# Caenorhabditis elegans his-74 Histone H3.3-like type 2

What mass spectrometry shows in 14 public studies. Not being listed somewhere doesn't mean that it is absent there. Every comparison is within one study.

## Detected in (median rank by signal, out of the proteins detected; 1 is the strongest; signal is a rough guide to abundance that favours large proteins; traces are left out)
• whole body; rank 240 of 4700 (3 studies, 11 to 3200)
• whole worm; rank 140 of 1400 (1 study)
• adult worm; rank 180 of 2100 (1 study)
• whole organism; rank 390 of 5100 (3 studies, 120 to 2000)
• young adult; rank 890 of 3000 (2 studies, 690 to 1100)
• embryo; rank 830 of 1900 (1 study)
• gonad; rank 1400 of 2500 (1 study)

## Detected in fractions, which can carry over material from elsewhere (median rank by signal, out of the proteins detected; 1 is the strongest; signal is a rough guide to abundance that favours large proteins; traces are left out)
• whole animal, insoluble fraction; rank 740 of 3900 (1 study)
• whole animal, polysomes; rank 770 of 2900 (1 study)

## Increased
• adult day 10 vs adult day 5 — single whole adult Caenorhabditis elegans worms — 3.4-fold (n=10)
• day 6 vs day 0, wild type — insoluble protein aggregates from Caenorhabditis elegans — 6.1-fold (n=3)

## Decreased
• adult day 5 vs adult day 1 — single whole adult Caenorhabditis elegans worms — 4-fold (n=11)
• mobility class C vs mobility class B — single whole aged Caenorhabditis elegans worms — 2.1-fold (n=10)
• GCN1 mutant vs wild type, young — polysome fraction of Caenorhabditis elegans — 4.1-fold (n=3)
• added Sip1 vs no added chaperone — insoluble fraction of lysate from non-synchronized hsp-17 deletion Caenorhabditis elegans heated at 37 °C — 4.7-fold (n=4)
• day 5 vs day 1 of adulthood, wild type — whole adult C. elegans worms — 3.2-fold (n=4)
• daf-2(e1370) vs wild type, both at day 15 of adulthood — whole adult C. elegans worms — 4.5-fold (n=4)
• adult day 12 vs adult day 2, both control RNAi — whole adult Caenorhabditis elegans worms fed E. coli HT115 — 2.3-fold (n=5)

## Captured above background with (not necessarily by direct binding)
• Sip1 pull-down vs pre-immune serum control, at 20 °C — antiserum co-immunoprecipitations from lysate of mixed-stage Caenorhabditis elegans worms — quantified only in Sip1 20 °C (n=3)
• Sip1 pull-down vs pre-immune serum control, at 37 °C — antiserum co-immunoprecipitations from lysate of mixed-stage Caenorhabditis elegans worms — quantified only in Sip1 37 °C (n=3)

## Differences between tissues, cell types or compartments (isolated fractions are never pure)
• gonad vs intestine, tissue pooled from five worms — Caenorhabditis elegans — quantified only in gonad, 5 worms (n=4)